# PLAA, Phospholipase A2 activating protein in Sus scrofa

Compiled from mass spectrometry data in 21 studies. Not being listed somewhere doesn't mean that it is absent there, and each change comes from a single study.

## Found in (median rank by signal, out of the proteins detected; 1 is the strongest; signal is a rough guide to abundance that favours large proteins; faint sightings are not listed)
  granulosa cells: rank 910 of 4300 (1 study)
  right ventricle: rank 1100 of 5000 (1 study)
  left ventricle: rank 1100 of 5000 (1 study)
  left atrium: rank 1200 of 5200 (1 study)
  right atrium: rank 1200 of 5200 (1 study)
  heart left ventricle: rank 1000 of 3500 (1 study)
  duodenum: rank 1000 of 3500 (1 study)
  endometrium: rank 1300 of 5100 (1 study)
  liver: rank 1400 of 5600 (1 study)
  stomach fundus: rank 930 of 2400 (1 study)
  anterior pituitary cells: rank 1600 of 6400 (1 study)
  caudate nucleus: rank 1400 of 5100 (1 study)
  lung: rank 1400 of 4600 (1 study)
  jejunum: rank 1200 of 3500 (1 study)
  heart: rank 1000 of 2400 (1 study)
  skeletal muscle: rank 1200 of 3000 (1 study)
  pancreatic ductal organoids: rank 2000 of 8300 (1 study)
  ileum: rank 1300 of 3300 (1 study)
  lung: rank 1500 of 4200 (2 studies, 1300 to 1600)
  longissimus dorsi muscle: rank 1600 of 5100 (1 study)
  oocytes: rank 1200 of 1700 (1 study)
  cerebral cortex: rank 1900 of 4600 (1 study)
  proximal colon: rank 1700 of 3500 (1 study)
  cecum: rank 1800 of 3500 (1 study)
  pancreas: rank 2400 of 6500 (2 studies, 2200 to 2700)
  peripheral blood mononuclear cells: rank 1800 of 2800 (1 study)
  kidney: rank 2100 of 3300 (1 study)
  lung lower lobe: rank 2200 of 3200 (1 study)

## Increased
  6 months vs 0 months old, large-body Lijiang pigs, in longissimus dorsi muscle of large-body Lijiang pigs: 1.6x (n=3)
  6 months vs 0 months old, small-body Lijiang pigs, in longissimus dorsi muscle of small-body Lijiang pigs: 2.4x (n=3)